## Importin 5 (IPO5) in Sus scrofa

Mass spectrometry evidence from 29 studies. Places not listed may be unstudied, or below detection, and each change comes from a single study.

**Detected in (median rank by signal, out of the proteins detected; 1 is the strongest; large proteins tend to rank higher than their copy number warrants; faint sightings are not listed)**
  anterior pituitary cells; #220 of 6400 (1 study)
  heart; #160 of 2400 (1 study)
  granulosa cells; #320 of 3700 (2 studies, 310 to 320)
  jejunum (Sus scrofa domesticus with Porcine epidemic diarrhea virus); #220 of 1300 (1 study)
  pancreatic ductal organoids; #580 of 8300 (1 study)
  jejunum; #310 of 1300 (1 study)
  endometrium; #620 of 5100 (1 study)
  pancreas; #700 of 6500 (2 studies, 640 to 760)
  small intestine submucosa; #320 of 1300 (1 study)
  cerebral cortex; #650 of 4600 (1 study)
  caudate nucleus; #720 of 5100 (1 study)
  airway leukocytes; #500 of 2400 (1 study)
  vocal fold; #410 of 1600 (1 study)
  skeletal muscle; #450 of 1900 (2 studies, 420 to 480)
  peripheral blood mononuclear cells; #610 of 2800 (1 study)
  stomach fundus; #600 of 2400 (1 study)
  lung upper lobe; #670 of 2900 (1 study)
  lung lower lobe; #720 of 3200 (1 study)
  heart; #480 of 1400 (1 study)
  lung; #860 of 4200 (2 studies, 760 to 960)
  right atrium; #960 of 5200 (1 study)
  IPEC-J2 cells; #610 of 2000 (1 study)
  left atrium; #1000 of 5200 (1 study)
  longissimus dorsi muscle; #1000 of 5100 (1 study)
  IPEC-J2 cells (Sus scrofa with Salmonella enterica); #680 of 2100 (1 study)
  right ventricle; #1100 of 5000 (1 study)
  heart left ventricle; #770 of 2400 (2 studies, 670 to 870)
  left ventricle; #1300 of 5000 (1 study)
  distal colon; #1100 of 3200 (1 study)
  blood plasma; #630 of 1000 (1 study)
  ileum; #1100 of 3300 (1 study)
  breast; #960 of 2200 (1 study)
  kidney; #1200 of 3300 (1 study)
  liver; #1400 of 3700 (2 studies, 1300 to 1400)
  proximal colon; #1400 of 3500 (1 study)
  cecum; #1400 of 3500 (1 study)
  duodenum; #1500 of 3500 (1 study)
  stomach pylorus; #1500 of 3000 (1 study)
  lung; #1900 of 4600 (1 study)
  jejunum; #2000 of 3500 (1 study)

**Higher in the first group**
  longissimus dorsi muscle of large-body Lijiang pigs | 6 months vs 0 months old, large-body Lijiang pigs | 1.6× (n=3)
  longissimus dorsi muscle of small-body Lijiang pigs | 6 months vs 0 months old, small-body Lijiang pigs | 1.5× (n=3)